**Streptomyces coelicolor UPF0309 protein SCO4393 (SCO4393) [Q9K3V1]**

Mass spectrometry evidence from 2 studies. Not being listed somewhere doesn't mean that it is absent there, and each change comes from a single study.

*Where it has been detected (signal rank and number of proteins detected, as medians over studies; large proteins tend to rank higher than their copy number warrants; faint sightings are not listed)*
  cultured cells [#1100 of 1900 (2 studies, 1000 to 1200)]

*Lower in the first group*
  Streptomyces coelicolor colonies grown on SFM agar | strain 2H1A vs wild type | 1.8× (n=3)
  Streptomyces coelicolor colonies grown on SFM agar | strain 2H1I vs wild type | 2.8× (n=3)
  Streptomyces coelicolor colonies grown on SFM agar | strain 8H1B vs wild type | 2.3× (n=3)
  Streptomyces coelicolor colonies grown on SFM agar | strain 9H1A vs wild type | 2.4× (n=3)
  Streptomyces coelicolor colonies grown on SFM agar | strain 9H1B vs wild type | 2.2× (n=3)